12-HEPE

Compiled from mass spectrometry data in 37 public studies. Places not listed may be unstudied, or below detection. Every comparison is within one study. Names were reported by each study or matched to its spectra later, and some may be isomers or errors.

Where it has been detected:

blood serum (Mus musculus) — 9 studies
blood plasma (Homo sapiens) — 8 studies
blood plasma (Mus musculus) — 5 studies
lung (Mus musculus) — 3 studies
liver (Mus musculus) — 2 studies
corpus luteum (Bos taurus) — 1 study
umbilical cord blood plasma (Homo sapiens) — 1 study
liver (Homo sapiens) — 1 study
bronchoalveolar lavage fluid (Macaca mulatta) — 1 study
blood plasma (Macaca mulatta) — 1 study
left lung (Macaca mulatta) — 1 study
right lung (Macaca mulatta) — 1 study
trachea (Macaca mulatta) — 1 study
heart (Mus musculus) — 1 study
adipose tissue (Mus musculus) — 1 study
C10 cells (Mus musculus) — 1 study
blood (Mus musculus) — 1 study
blood plasma (Mus musculus with Plasmodium chabaudi) — 1 study
colon (Mus musculus) — 1 study
blood plasma (Ovis aries) — 1 study
adipose tissue (Ovis aries) — 1 study
pulmonary artery (Ovis aries) — 1 study
colon (Rattus norvegicus) — 1 study
blood plasma (Rattus norvegicus) — 1 study

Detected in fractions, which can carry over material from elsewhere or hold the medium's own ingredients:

platelets, platelet releasate (Homo sapiens) — 1 study
bone marrow-derived macrophages, culture medium (Mus musculus) — 1 study

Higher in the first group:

mirabegron (200 mg, 180 min) vs placebo [blood plasma of healthy adult volunteers]: 3.9-fold (n=11)
EPA-FFA vs control diet [blood plasma of male F344 Pirc rats]: 13-fold (n=7)
low-dose TP-252 vs control diet [blood plasma of male F344 Pirc rats]: 17-fold (n=7)
high-dose TP-252 vs control diet [blood plasma of male F344 Pirc rats]: 22-fold (n=7)
high-dose TP-252 plus naproxen vs control diet [blood plasma of male F344 Pirc rats]: 22-fold (n=7)
STZ plus high-fat diet (STAM) vs control at 7 weeks of age [serum of male C57BL/6 STAM-model mice at 7 weeks of age]: 2.1-fold (n=5)
SACM (1%, 3 h) vs untreated, wild type [supernatants of polarized bone marrow-derived macrophages from female mice (polarization phenotype not specified per column)]: 2.9-fold (n=4)
SACM (1%, 3 h) vs untreated, wild type [supernatants of polarized bone marrow-derived macrophages from male mice (polarization phenotype not specified per column)]: 2.3-fold (n=5)
EPA-FFA vs control diet [tumor-adjacent normal colon of male F344 Pirc rats]: 6.5-fold (n=7)
low-dose TP-252 vs control diet [tumor-adjacent normal colon of male F344 Pirc rats]: 13-fold (n=7)
high-dose TP-252 vs control diet [tumor-adjacent normal colon of male F344 Pirc rats]: 28-fold (n=7)
high-dose TP-252 plus naproxen vs control diet [tumor-adjacent normal colon of male F344 Pirc rats]: 19-fold (n=7)
1 µM ionomycin (15 min) vs DMSO vehicle control [releasate supernatant of size-exclusion-purified human blood platelets]: 55-fold (n=24)

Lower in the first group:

coconut oil high-fat diet vs chow diet [blood plasma of male C57BL/6N mice fed for 24 weeks]: 4.9-fold (n=4)
night (ZT17) vs day (ZT5) in db/m mice [EDTA blood plasma of 10-month-old male db/m mice]: 5.4-fold (n=3)
high-fat diet vs low-fat diet, in wild type [colon of female Pla2g10+/+ mice]: 4.1-fold (n=8)
chronic hypoxia vs normoxia [pulmonary artery of fetal sheep]: 22-fold (n=6)